## Clostridioides difficile CD630_10530, Oligonucleotide binding protein possibly involved in recognition/discrimination or editing of prolyl-tRNA

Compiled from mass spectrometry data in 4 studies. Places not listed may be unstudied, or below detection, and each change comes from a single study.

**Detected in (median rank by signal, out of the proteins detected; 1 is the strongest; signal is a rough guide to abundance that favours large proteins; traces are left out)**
• cultured cells (Clostridioides difficile with Agathobacter rectalis) — no. 720 of 1700 (1 study)
• cultured cells — no. 750 of 1600 (3 studies, 740 to 840)

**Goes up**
• spores vs vegetative cells [spores of Clostridioides difficile 630 vs vegetative cells of Clostridioides difficile 630 grown in culture]: 2.3x (n=3)